**NHSL3 (NHS like 3), Sus scrofa**

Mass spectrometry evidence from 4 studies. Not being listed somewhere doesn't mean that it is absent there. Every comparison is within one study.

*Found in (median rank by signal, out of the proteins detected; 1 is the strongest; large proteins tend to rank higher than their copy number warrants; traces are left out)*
stomach fundus | no. 590 of 2400 (1 study)
anterior pituitary cells | no. 1600 of 6400 (1 study)
pituitary gland | no. 2100 of 6400 (1 study)
duodenum | no. 1600 of 3500 (1 study)
pancreas | no. 3000 of 6000 (1 study)
distal colon | no. 2200 of 3200 (1 study)